== LOC100272927 – inorganic diphosphatase, Zea mays ==

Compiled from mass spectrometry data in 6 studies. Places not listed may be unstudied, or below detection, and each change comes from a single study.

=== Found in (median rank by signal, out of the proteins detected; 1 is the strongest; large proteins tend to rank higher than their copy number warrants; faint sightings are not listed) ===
- leaf; rank 200 of 1500 (3 studies, 26 to 500)

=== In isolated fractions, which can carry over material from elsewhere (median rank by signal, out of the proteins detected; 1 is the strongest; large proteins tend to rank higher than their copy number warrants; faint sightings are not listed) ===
- leaf, depleted of abundant proteins; rank 7 of 2100 (1 study)
- root, soluble fraction; rank 130 of 1100 (1 study)
- root apoplast, apoplastic fluid; rank 220 of 1200 (1 study)

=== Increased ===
- PEG osmotic stress vs control in tolerant line — leaves of popcorn maize seedlings of the osmotic-tolerant inbred line 1824-2 — 1.5-fold (n=3)

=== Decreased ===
- low nitrogen (10% N) vs high nitrogen (100% N) — leaves of popcorn inbred line P2 (high nitrogen use efficiency) at V6 stage — 1.7-fold (n=3)
- low nitrogen (10% N) vs high nitrogen (100% N) — leaves of popcorn inbred line L80 (low nitrogen use efficiency) at V6 stage — 1.5-fold (n=3)
- PEG osmotic stress vs control in sensitive line — leaves of popcorn maize seedlings of the osmotic-sensitive inbred line 1877-3 — 2.5-fold (n=3)